# Aedes aegypti 5568633 – Peroxisomal multifunctional enzyme type 2

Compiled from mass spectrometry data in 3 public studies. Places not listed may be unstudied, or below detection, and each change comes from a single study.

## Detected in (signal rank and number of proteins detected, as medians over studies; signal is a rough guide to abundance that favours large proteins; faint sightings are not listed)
* testis (Aedes aegypti with Wolbachia pipientis)	no. 350 of 2400 (1 study)
* adult female	no. 170 of 450 (1 study)
* midgut	no. 550 of 2900 (1 study)
* embryo (Aedes aegypti with Wolbachia pipientis)	no. 340 of 1000 (1 study)